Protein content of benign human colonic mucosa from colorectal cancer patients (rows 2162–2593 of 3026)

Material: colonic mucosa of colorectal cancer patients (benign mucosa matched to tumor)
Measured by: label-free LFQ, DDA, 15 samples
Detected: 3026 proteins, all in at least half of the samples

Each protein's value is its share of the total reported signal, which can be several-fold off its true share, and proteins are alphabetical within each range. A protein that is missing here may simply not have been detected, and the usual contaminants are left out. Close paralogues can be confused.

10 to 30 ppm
ACAD10 Acyl-CoA dehydrogenase family member 10
ACAP2 Arf-GAP with coiled-coil, ANK repeat and PH domain-containing protein 2
ACSL1 Long-chain-fatty-acid--CoA ligase 1
ADPRS ADP-ribosylhydrolase ARH3
ADRM1 Proteasomal ubiquitin receptor ADRM1
AHCYL1 S-adenosylhomocysteine hydrolase-like protein 1
AIP AH receptor-interacting protein
ALCAM CD166 antigen
ALDH4A1 Delta-1-pyrroline-5-carboxylate dehydrogenase, mitochondrial
ANG Angiogenin
ANK2 Ankyrin-2
AP3M1 AP-3 complex subunit mu-1
APOC2 Apolipoprotein C-II
ARHGEF1 Rho guanine nucleotide exchange factor 1
ARHGEF2 Rho guanine nucleotide exchange factor 2
ARPIN Arpin
ATAD1 Outer mitochondrial transmembrane helix translocase
ATAD3A/ATAD3B ATPase family AAA domain-containing protein 3A
ATG7 Ubiquitin-like modifier-activating enzyme ATG7
ATP8B1 Phospholipid-transporting ATPase IC
B7Z5V6 Lysosomal alpha-glucosidase
BAG6 Large proline-rich protein BAG6
BAX Apoptosis regulator BAX
BCAS2 Pre-mRNA-splicing factor SPF27
BCKDHA 2-oxoisovalerate dehydrogenase subunit alpha, mitochondrial
BDH2 Dehydrogenase/reductase SDR family member 6
BOLA2 BolA-like protein 2
BZW2 eIF5-mimic protein 1
C6 Complement component C6
C8G Complement component C8 gamma chain
CA4 Carbonic anhydrase 4
CARS2 Probable cysteine--tRNA ligase, mitochondrial
CBX1 Chromobox protein homolog 1
CBX5 Chromobox protein homolog 5
CC2D1A Coiled-coil and C2 domain-containing protein 1A
CCDC22 Coiled-coil domain-containing protein 22
CD109 CD109 antigen
CD36 Platelet glycoprotein 4
CD74 HLA class II histocompatibility antigen gamma chain
CELA2A Chymotrypsin-like elastase family member 2A
CELF2 CUGBP Elav-like family member 2
CES3 Carboxylesterase 3
CHCHD2/CHCHD2P9 Coiled-coil-helix-coiled-coil-helix domain-containing protein 2
CHERP Calcium homeostasis endoplasmic reticulum protein
CHORDC1 Cysteine and histidine-rich domain-containing protein 1
CISD2 CDGSH iron-sulfur domain-containing protein 2
CKAP5 Cytoskeleton-associated protein 5
CLDN3 Claudin-3
CLPP ATP-dependent Clp protease proteolytic subunit, mitochondrial
CNBP CCHC-type zinc finger nucleic acid binding protein
CNNM4 Metal transporter CNNM4
CNRIP1 CB1 cannabinoid receptor-interacting protein 1
COG2 Conserved oligomeric Golgi complex subunit 2
COG3 Conserved oligomeric Golgi complex subunit 3
COLGALT1 Procollagen galactosyltransferase 1
COMMD3 COMM domain-containing protein 3
COMMD8 COMM domain-containing protein 8
COMMD9 COMM domain-containing protein 9
COPG2 Coatomer subunit gamma-2
COQ5 2-methoxy-6-polyprenyl-1,4-benzoquinol methylase, mitochondrial
COQ8A Atypical kinase COQ8A, mitochondrial
CSNK1A1 Casein kinase I isoform alpha
CSNK2B Casein kinase II subunit beta
CTBP2 C-terminal-binding protein 2
CTH Cystathionine gamma-lyase
CUL1 Cullin-1
CUL2 Cullin-2
CYBA Cytochrome b-245 light chain
CYGB Cytoglobin
DAB2 Disabled homolog 2
DAP3 Small ribosomal subunit protein mS29
DARS2 Aspartate--tRNA ligase, mitochondrial
DCTN4 Dynactin subunit 4
DCUN1D1 DCN1-like protein 1
DDX42 ATP-dependent RNA helicase DDX42
DERA Deoxyribose-phosphate aldolase
DFFA DNA fragmentation factor subunit alpha
DHRS1 Dehydrogenase/reductase SDR family member 1
DNAJA3 DnaJ homolog subfamily A member 3, mitochondrial
DNAJC13 DnaJ homolog subfamily C member 13
DNAJC9 DnaJ homolog subfamily C member 9
DOP1B Protein DOP1B
DPM1 Dolichol-phosphate mannosyltransferase subunit 1
EDF1 Endothelial differentiation-related factor 1
EIF2A Eukaryotic translation initiation factor 2A
EIF2AK2 Interferon-induced, double-stranded RNA-activated protein kinase
EIF2S2 Eukaryotic translation initiation factor 2 subunit 2
ELMO2 Engulfment and cell motility protein 2
ENTPD1 Ectonucleoside triphosphate diphosphohydrolase 1
EPB41 Protein 4.1
EPB42 Protein 4.2
EPS8L3 Epidermal growth factor receptor kinase substrate 8-like protein 3
ERLIN1 Erlin-1
ERMP1 Endoplasmic reticulum metallopeptidase 1
EXOC1 Exocyst complex component 1
F11R Junctional adhesion molecule A
F12 Coagulation factor XII
FABP2 Fatty acid-binding protein, intestinal
FCGRT IgG receptor FcRn large subunit p51
FCSK L-fucose kinase
FEN1 Flap endonuclease 1
FERMT1 Fermitin family homolog 1
FMO5 Flavin-containing monooxygenase 5
FNBP1 Formin-binding protein 1
FTO Alpha-ketoglutarate-dependent dioxygenase FTO
GALK2 N-acetylgalactosamine kinase
GALNT7 N-acetylgalactosaminyltransferase 7
GDA Guanine deaminase
GIPC1 PDZ domain-containing protein GIPC1
GIT2 ARF GTPase-activating protein GIT2
GLRX5 Glutaredoxin-related protein 5, mitochondrial
GLTP Glycolipid transfer protein
GLYR1 Cytokine-like nuclear factor N-PAC
GNA13 Guanine nucleotide-binding protein subunit alpha-13
GNE Bifunctional UDP-N-acetylglucosamine 2-epimerase/N-acetylmannosamine kinase
GOLGA2 Golgin subfamily A member 2
GOLGA3 Golgin subfamily A member 3
GOLIM4 Golgi integral membrane protein 4
GPHN Gephyrin
GPX4 Phospholipid hydroperoxide glutathione peroxidase GPX4
GSTZ1 Maleylacetoacetate isomerase
GUSB Beta-glucuronidase
GYS1 Glycogen [starch] synthase, muscle
HDGFL2 Hepatoma-derived growth factor-related protein 2
HMBS Porphobilinogen deaminase
HMOX2 Heme oxygenase 2
HNRNPLL Heterogeneous nuclear ribonucleoprotein L-like
HSD17B2 17-beta-hydroxysteroid dehydrogenase type 2
HSD17B8 (3R)-3-hydroxyacyl-CoA dehydrogenase
IFI16
IGFBP2 Insulin-like growth factor-binding protein 2
IGKV3-11/IGKV3D-11 Immunoglobulin kappa variable 3-11
IGLV3-25 Immunoglobulin lambda variable 3-25
IRF2BP2 Interferon regulatory factor 2-binding protein 2
IRF6 Interferon regulatory factor 6
ITGB2 Integrin beta
KIAA2013 Uncharacterized protein KIAA2013
KLKB1 Plasma kallikrein
LAMP2 Lysosome-associated membrane glycoprotein 2
LAMTOR3 Ragulator complex protein LAMTOR3
LBP Lipopolysaccharide-binding protein
LNPEP Leucyl-cystinyl aminopeptidase
LRRC40 Leucine-rich repeat-containing protein 40
LSM5 U6 snRNA-associated Sm-like protein LSm5
LXN Latexin
M6PR Cation-dependent mannose-6-phosphate receptor
MAN1A1 Mannosyl-oligosaccharide 1,2-alpha-mannosidase IA
MAPK13 Mitogen-activated protein kinase 13
MARCKSL1 MARCKS-related protein
MCM7 DNA replication licensing factor MCM7
MEP1A Meprin A subunit alpha
METAP2 Methionine aminopeptidase 2
MGST1 Microsomal glutathione S-transferase 1
MIA3 Transport and Golgi organization protein 1 homolog
MOV10 Helicase MOV-10
MPC1 Mitochondrial pyruvate carrier 1
MRGPRF Mas-related G-protein coupled receptor member F
MRPL1 Large ribosomal subunit protein uL1m
MRPL10 Large ribosomal subunit protein uL10m
MRPL13 Large ribosomal subunit protein uL13m
MRPL37 Large ribosomal subunit protein mL37
MRPL39 Large ribosomal subunit protein mL39
MRPL4 Large ribosomal subunit protein uL4m
MRPL49 Large ribosomal subunit protein mL49
MRPS27 Small ribosomal subunit protein mS27
MTX1 Metaxin-1
MVD Diphosphomevalonate decarboxylase
MYCBP c-Myc-binding protein
MYG1 MYG1 exonuclease
MYO18B Unconventional myosin-XVIIIb
NAAA N-acylethanolamine-hydrolyzing acid amidase
NAT1 Arylamine N-acetyltransferase 1
NAT10 RNA cytidine acetyltransferase
NCAM1 Neural cell adhesion molecule 1
NCBP1 Nuclear cap-binding protein subunit 1
NDUFA2 NADH dehydrogenase [ubiquinone] 1 alpha subcomplex subunit 2
NDUFA4 Cytochrome c oxidase subunit NDUFA4
NDUFA6 NADH dehydrogenase [ubiquinone] 1 alpha subcomplex subunit 6
NDUFB6 NADH dehydrogenase [ubiquinone] 1 beta subcomplex subunit 6
NDUFB7 NADH dehydrogenase [ubiquinone] 1 beta subcomplex subunit 7
NDUFB8 NADH dehydrogenase [ubiquinone] 1 beta subcomplex subunit 8, mitochondrial
NDUFC2 NADH dehydrogenase [ubiquinone] 1 subunit C2
NECAP2 Adaptin ear-binding coat-associated protein 2
NEGR1 Neuronal growth regulator 1
NEK9 Serine/threonine-protein kinase Nek9
NFKB1 Nuclear factor NF-kappa-B p105 subunit
NHLRC3 NHL repeat-containing protein 3
NMI N-myc-interactor
NT5DC1 5'-nucleotidase domain-containing protein 1
NT5E 5'-nucleotidase
NUBP1 Cytosolic Fe-S cluster assembly factor NUBP1
NUBP2 Cytosolic Fe-S cluster assembly factor NUBP2
NUDT16 U8 snoRNA-decapping enzyme
NUDT4/NUDT11/NUDT10 Diphosphoinositol polyphosphate phosphohydrolase 2
NUP133 Nuclear pore complex protein Nup133
NUP155 Nuclear pore complex protein Nup155
NUP205 Nuclear pore complex protein Nup205
NUP62 Nuclear pore glycoprotein p62
OGA Protein O-GlcNAcase
OSGEP tRNA N6-adenosine threonylcarbamoyltransferase
P4HA2 Prolyl 4-hydroxylase subunit alpha-2
PABPN1/BCL2L2 Polyadenylate-binding protein 2
PAWR PRKC apoptosis WT1 regulator protein
PAXX Protein PAXX
PCBD1 Pterin-4-alpha-carbinolamine dehydratase
PCK1 Phosphoenolpyruvate carboxykinase, cytosolic [GTP]
PCNP PEST proteolytic signal-containing nuclear protein
PCYT1A Choline-phosphate cytidylyltransferase A
PFDN6 Prefoldin subunit 6
PIP4K2C Phosphatidylinositol 5-phosphate 4-kinase type-2 gamma
PLCD1 1-phosphatidylinositol 4,5-bisphosphate phosphodiesterase delta-1
PLCG2 1-phosphatidylinositol 4,5-bisphosphate phosphodiesterase gamma-2
PLOD3 Multifunctional procollagen lysine hydroxylase and glycosyltransferase LH3
PNN Pinin
POLR2H DNA-directed RNA polymerases I, II, and III subunit RPABC3
PPIL3 Peptidyl-prolyl cis-trans isomerase-like 3
PPP1CC Serine/threonine-protein phosphatase PP1-gamma catalytic subunit
PPP1R12B Protein phosphatase 1 regulatory subunit 12B
PPP5C Serine/threonine-protein phosphatase 5
PPP6C Serine/threonine-protein phosphatase 6 catalytic subunit
PRKACA cAMP-dependent protein kinase catalytic subunit alpha
PROS1 Vitamin K-dependent protein S
PRPF40A Pre-mRNA-processing factor 40 homolog A
PRPSAP2 Phosphoribosyl pyrophosphate synthase-associated protein 2
PRTN3 Myeloblastin
PSME3 Proteasome activator complex subunit 3
PTGS1 Prostaglandin G/H synthase 1
PTP4A2 Protein tyrosine phosphatase type IVA 2
RAB23 Ras-related protein Rab-23
RAB27A Ras-related protein Rab-27A
RAB3GAP2 Rab3 GTPase-activating protein non-catalytic subunit
RAB5A Ras-related protein Rab-5A
RABGGTA Geranylgeranyl transferase type-2 subunit alpha
RABL6 Rab-like protein 6
RANBP3 Ran-binding protein 3
RAP2B Ras-related protein Rap-2b
RBBP9 Serine hydrolase RBBP9
RBM10 RNA-binding protein 10
RBM4 RNA-binding protein 4
RDH13 Retinol dehydrogenase 13
REEP5 Receptor expression-enhancing protein 5
REG4 Regenerating islet-derived protein 4
RHOT2 Mitochondrial Rho GTPase 2
RIDA 2-iminobutanoate/2-iminopropanoate deaminase
RPL28 Large ribosomal subunit protein eL28
RPL29 Large ribosomal subunit protein eL29
RPL31 Large ribosomal subunit protein eL31
RPL36 Large ribosomal subunit protein eL36
S100P Protein S100-P
SACM1L Phosphatidylinositol-3-phosphatase SAC1
SARNP SAP domain-containing ribonucleoprotein
SART3 Spliceosome associated factor 3, U4/U6 recycling protein
SBSPON Somatomedin-B and thrombospondin type-1 domain-containing protein
SCG2 Secretogranin-2
SCPEP1 Retinoid-inducible serine carboxypeptidase
SCYL1 N-terminal kinase-like protein
SEC24A Protein transport protein Sec24A
SEPHS2 Selenide, water dikinase 2
SERPINB9 Serpin B9
SGTA Small glutamine-rich tetratricopeptide repeat-containing protein alpha
SH3BGRL2 SH3 domain-binding glutamic acid-rich-like protein 2
SHTN1 Shootin-1
SLC25A20 Mitochondrial carnitine/acylcarnitine carrier protein
SLC27A3 Long-chain fatty acid transport protein 3
SMAD2 Mothers against decapentaplegic homolog 2
SMU1 WD40 repeat-containing protein SMU1
SNCA Alpha-synuclein
SNRPE Small nuclear ribonucleoprotein E
SNX3 Sorting nexin-3
SNX4 Sorting nexin-4
SON Protein SON
SPCS2 Signal peptidase complex subunit 2
SPINK1 Serine protease inhibitor Kazal-type 1
SRSF6 Serine/arginine-rich splicing factor 6
SRSF9 Serine/arginine-rich splicing factor 9
STAT2 Signal transducer and activator of transcription
STAT6 Signal transducer and activator of transcription 6
STIM1 Stromal interaction molecule 1
STT3B Dolichyl-diphosphooligosaccharide--protein glycosyltransferase subunit STT3B
STX12 Syntaxin-12
STX4 Syntaxin-4
SUPT5H Transcription elongation factor SPT5
SYK Tyrosine-protein kinase SYK
SYNJ2BP-COX16 Cytochrome c oxidase assembly protein COX16 homolog, mitochondrial
TAF15 TATA-binding protein-associated factor 2N
TAP2 Antigen peptide transporter 2
TBCD Tubulin-specific chaperone D
TBL1XR1 F-box-like/WD repeat-containing protein TBL1XR1
TBL2 Transducin beta-like protein 2
TBXAS1 Thromboxane-A synthase
TCEA1 Transcription elongation factor A protein 1
TFAM Transcription factor A, mitochondrial
THBS1 Thrombospondin-1
THOP1 Thimet oligopeptidase
THUMPD1 THUMP domain-containing protein 1
THYN1 Thymocyte nuclear protein 1
TIAL1 Nucleolysin TIAR
TIMM13 Mitochondrial import inner membrane translocase subunit Tim13
TMED9 Transmembrane emp24 domain-containing protein 9
TMEM126A Transmembrane protein 126A
TMX1 Thioredoxin-related transmembrane protein 1
TOMM20 Mitochondrial import receptor subunit TOM20 homolog
TP53I3 Quinone oxidoreductase PIG3
TRA2A Transformer-2 protein homolog alpha
TRADD Tumor necrosis factor receptor type 1-associated DEATH domain protein
TSFM Elongation factor Ts, mitochondrial
TSPAN8 Tetraspanin-8
UBQLN1 Ubiquilin-1
UBXN6 UBX domain-containing protein 6
UCHL5 Ubiquitin carboxyl-terminal hydrolase isozyme L5
VPS37B Vacuolar protein sorting-associated protein 37B
WASHC2C/WASHC2A WASH complex subunit 2C
WASHC5 WASH complex subunit 5
WBP11 WW domain-binding protein 11
YARS2 Tyrosine--tRNA ligase, mitochondrial

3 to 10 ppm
AGFG1 Arf-GAP domain and FG repeat-containing protein 1
AGO2 Protein argonaute-2
ALDH1L1 Cytosolic 10-formyltetrahydrofolate dehydrogenase
AP1M1 AP-1 complex subunit mu-1
APOM Apolipoprotein M
ARFGEF2 Brefeldin A-inhibited guanine nucleotide-exchange protein 2
ARHGEF10L Rho guanine nucleotide exchange factor 10-like protein
ATG3 Ubiquitin-like-conjugating enzyme ATG3
ATP13A1 Endoplasmic reticulum transmembrane helix translocase
ATP2B1 Plasma membrane calcium-transporting ATPase 1
ATP6V1F V-type proton ATPase subunit F
BABAM2 BRISC and BRCA1-A complex member 2
BAIAP2L1 BAR/IMD domain-containing adapter protein 2-like 1
BRCC3 Lys-63-specific deubiquitinase BRCC36
CACNA2D1 Voltage-dependent calcium channel subunit alpha-2/delta-1
CCS Copper chaperone for superoxide dismutase
CD5L CD5 antigen-like
CERT1 Ceramide transfer protein
CHID1 Chitinase domain-containing protein 1
COG8 Conserved oligomeric Golgi complex subunit 8
COL28A1 Collagen alpha-1(XXVIII) chain
CRAT Carnitine O-acetyltransferase
CRYM Ketimine reductase mu-crystallin
CSK Tyrosine-protein kinase CSK
CSNK2A2 Casein kinase II subunit alpha'
DAD1 Dolichyl-diphosphooligosaccharide--protein glycosyltransferase subunit DAD1
DDX21 Nucleolar RNA helicase 2
DPYD Dihydropyrimidine dehydrogenase [NADP(+)]
DTX3L E3 ubiquitin-protein ligase DTX3L
EEF1E1 Eukaryotic translation elongation factor 1 epsilon-1
EXOC4 Exocyst complex component 4
FDX1 Adrenodoxin, mitochondrial
FN3K Fructosamine-3-kinase
FNDC3A Fibronectin type-III domain-containing protein 3A
GABARAP Gamma-aminobutyric acid receptor-associated protein
GCA Grancalcin
GCSH Glycine cleavage system H protein, mitochondrial
GNAI1 Guanine nucleotide-binding protein G(i) subunit alpha-1
GNG2 Guanine nucleotide-binding protein G(I)/G(S)/G(O) subunit gamma-2
GNS N-acetylglucosamine-6-sulfatase
H1-10 Histone H1.10
HCCS Holocytochrome c-type synthase
HDAC6 Protein deacetylase HDAC6
HIP1R
HLA-DPA1 HLA class II histocompatibility antigen, DP alpha 1 chain
HPR Haptoglobin-related protein
IGF2R Cation-independent mannose-6-phosphate receptor
IGHV5-51 Immunoglobulin heavy variable 5-51
IL16 Pro-interleukin-16
IMPA2 Inositol monophosphatase 2
ITGA3 Integrin alpha-3
ITGB5 Integrin beta-5
JPT2 Jupiter microtubule associated homolog 2
L1CAM Neural cell adhesion molecule L1
LAMTOR2 Ragulator complex protein LAMTOR2
LAMTOR4 Ragulator complex protein LAMTOR4
LARP1 La-related protein 1
LPXN Leupaxin
LRPAP1 Alpha-2-macroglobulin receptor-associated protein
MAGOHB Protein mago nashi homolog 2
MICU2 Calcium uptake protein 2, mitochondrial
MRPL11 Large ribosomal subunit protein uL11m
MRPL53 Large ribosomal subunit protein mL53
MTM1 Myotubularin
MYADM Myeloid-associated differentiation marker
MYO7B Unconventional myosin-VIIb
NAPG Gamma-soluble NSF attachment protein
NCEH1 Neutral cholesterol ester hydrolase 1
NDUFB3 NADH dehydrogenase [ubiquinone] 1 beta subcomplex subunit 3
NNMT Nicotinamide N-methyltransferase
NQO2 Ribosyldihydronicotinamide dehydrogenase [quinone]
NUDT19 Acyl-coenzyme A diphosphatase NUDT19
NUP214 Nuclear pore complex protein Nup214
OCIAD2 OCIA domain-containing protein 2
OPTN Optineurin
PALM2AKAP2 PALM2-AKAP2 fusion protein
PCOLCE Procollagen C-endopeptidase enhancer 1
PDCD10 Programmed cell death protein 10
PGP Glycerol-3-phosphate phosphatase
PMVK Phosphomevalonate kinase
POLR2A DNA-directed RNA polymerase II subunit RPB1
PPIH Peptidyl-prolyl cis-trans isomerase H
PPIL1 Peptidyl-prolyl cis-trans isomerase-like 1
PRCP Lysosomal Pro-X carboxypeptidase
PREB Guanine nucleotide-exchange factor SEC12
PROCR Endothelial protein C receptor
PRPSAP1 Phosphoribosyl pyrophosphate synthase-associated protein 1
PYGM Glycogen phosphorylase, muscle form
RBM12 RNA-binding protein 12
RDH11 Retinol dehydrogenase 11
RPIA Ribose-5-phosphate isomerase
RUFY1 RUN and FYVE domain-containing protein 1
S100A1 Protein S100-A1
SLC2A1 Solute carrier family 2, facilitated glucose transporter member 1
SMARCA5 SWI/SNF-related matrix-associated actin-dependent regulator of chromatin subfamily A member 5
SPINK4 Serine protease inhibitor Kazal-type 4
SPINT1 Kunitz-type protease inhibitor 1
SSH3 Protein phosphatase Slingshot homolog 3
STAM2 Signal transducing adapter molecule 2
STARD5 StAR-related lipid transfer protein 5
STRN3 Striatin-3
STXBP1 Syntaxin-binding protein 1
TCERG1 Transcription elongation regulator 1
TIMM8A Mitochondrial import inner membrane translocase subunit Tim8 A
TMED4 Transmembrane emp24 domain-containing protein 4
TMED5 Transmembrane emp24 domain-containing protein 5
TOLLIP Toll-interacting protein
TOP2B DNA topoisomerase 2-beta
TOR1AIP1 Torsin-1A-interacting protein 1
TRMT112 Multifunctional methyltransferase subunit TRM112-like protein
TSG101 Tumor susceptibility gene 101 protein
UBTF Nucleolar transcription factor 1
VPS4A Vacuolar protein sorting-associated protein 4A
VPS51 Vacuolar protein sorting-associated protein 51 homolog
VPS52 Vacuolar protein sorting-associated protein 52 homolog
WDFY1 WD repeat and FYVE domain-containing protein 1
ZNF207 BUB3-interacting and GLEBS motif-containing protein ZNF207